== si:dkey-87o1.2, Si:dkey-87o1.2, Danio rerio [F8W378] ==

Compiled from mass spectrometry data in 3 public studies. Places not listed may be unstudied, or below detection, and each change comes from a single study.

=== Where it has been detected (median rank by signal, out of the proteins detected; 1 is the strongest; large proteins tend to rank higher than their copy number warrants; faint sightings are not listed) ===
  embryo | #1100 of 5700 (2 studies, 500 to 1700)
  larva | #3200 of 6000 (1 study)

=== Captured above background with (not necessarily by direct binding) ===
  AHA-labeled (4 mM, 48 h) vs unlabeled control, in BONCAT (DBCO-agarose click) pull-downs from whole zebrafish larvae: quantified only in AHA 48 h (n=3)